# Haloferax volcanii argS (arginine--tRNA ligase)

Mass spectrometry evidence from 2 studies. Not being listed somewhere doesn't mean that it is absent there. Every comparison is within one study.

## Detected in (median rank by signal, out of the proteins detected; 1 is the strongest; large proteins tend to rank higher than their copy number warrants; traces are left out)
cultured cells  rank 130 of 2200 (1 study)

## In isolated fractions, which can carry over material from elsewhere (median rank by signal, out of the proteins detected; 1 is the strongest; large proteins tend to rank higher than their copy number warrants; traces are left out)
cultured cells, soluble fraction  rank 140 of 2200 (1 study)
cultured cells, membranes  rank 290 of 2200 (1 study)